## Leu-Trp

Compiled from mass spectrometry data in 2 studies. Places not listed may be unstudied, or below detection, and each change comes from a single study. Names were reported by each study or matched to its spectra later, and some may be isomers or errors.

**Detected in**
cecal contents (Mus musculus) [1 study]
cecal contents (Mus musculus with Eggerthella lenta) [1 study]
large intestine contents (Mus musculus) [1 study]
large intestine contents (Mus musculus with Eggerthella lenta) [1 study]
small intestine contents (Mus musculus) [1 study]
small intestine contents (Mus musculus with Eggerthella lenta) [1 study]
gill (Palaemon serratus) [1 study]
gonad (Palaemon serratus) [1 study]
hepatopancreas (Palaemon serratus) [1 study]

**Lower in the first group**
male vs female gonads — gonads of adult male Palaemon serratus prawns vs gonads of adult female Palaemon serratus prawns — 14-fold (n=10)